## PRR5L, Proline-rich protein 5-like in Homo sapiens

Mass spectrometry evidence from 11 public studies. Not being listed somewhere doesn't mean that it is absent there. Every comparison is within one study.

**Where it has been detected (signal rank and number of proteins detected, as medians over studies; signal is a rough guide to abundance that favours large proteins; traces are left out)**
- HEK293 cells [rank 7500 of 11000 (1 study)]
- MDA-MB-468 cells [rank 7600 of 11000 (1 study)]

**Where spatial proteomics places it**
- cytosol [NCI-H727 cells]

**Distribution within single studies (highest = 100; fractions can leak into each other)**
- HCC1143 cells 100, MDA-MB-157 cells 94, SUM149PT cells 34, HCC38 cells 22, down to MCF7 cells 9
- MDA-MB-231 cells 100, BT-549 cells 85, MDA-MB-468 cells 23, HCC1599 cells 23, down to MDA-MB-453 cells 12
- COG-LL-394h cells 100, MHH-CALL-4 cells 89, Kasumi-2 cells 62, MHH-CALL-3 cells 61, down to COG-LL-317 cells 4

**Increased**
- human induced pluripotent stem cells differentiated into keratinocytes in culture; passage 0 vs day 17 of differentiation: 1.9x (n=5)

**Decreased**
- human clear cell renal cell carcinoma (ccRCC) cell line cells; STBD1 siRNA knockdown vs control siRNA: 3.1x (n=3)
- human NCI-H1944 lung adenocarcinoma cells; IFN-γ (24 h) vs no IFN-γ, both with PTP4A1 siRNA: 1.7x (n=3)
- human NCI-H1944 lung adenocarcinoma cells; IFN-γ (48 h) vs no IFN-γ, both with PTP4A1 siRNA: 2.4x (n=3)
- human UM-Chor1 chordoma cells expressing Cas9; TBXT-inhibiting DARPin D4 vs control DARPin E3_5, both with IGFBP3 knockout: quantified only in IGFBP3 KO (n=3)

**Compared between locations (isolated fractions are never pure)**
- Homo sapiens CD4+ T cells; membrane/organelle fraction vs cytosol, resting cells: 1.7x lower (n=3)

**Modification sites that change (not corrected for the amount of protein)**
- S28 phosphorylation (Q6MZQ0): human DLD-1 cells; 10% serum (10 min) vs untreated: 2.1x higher (n=4)
- S28 phosphorylation (Q6MZQ0): human RPE1 epithelial cells; DYRK1B-SFB overexpression (doxycycline, 36 h) vs DYRK1B control line: 1.7x higher (n=2)
- S29 phosphorylation (Q6MZQ0): human cardiac myocytes (HCM) in culture; 10% serum (10 min) vs untreated: 7.8x lower (n=4)
- S29 phosphorylation (Q6MZQ0): human ML-1 cells; 10% serum (10 min) vs untreated: 3.6x lower (n=4)
- S29 phosphorylation (Q6MZQ0): human RPE1 epithelial cells; DYRK1B-SFB overexpression (doxycycline, 36 h) vs DYRK1B control line: 1.9x higher (n=2)